**Macaca fascicularis NADH dehydrogenase [ubiquinone] 1 alpha subcomplex subunit 11 (G7PYT6)**

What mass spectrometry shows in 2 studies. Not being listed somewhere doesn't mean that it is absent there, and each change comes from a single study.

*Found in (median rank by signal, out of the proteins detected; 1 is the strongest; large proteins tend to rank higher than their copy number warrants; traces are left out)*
spinal cord: rank 1200 of 5200 (1 study)
cerebral cortex: rank 1300 of 5300 (1 study)
liver: rank 1700 of 4300 (1 study)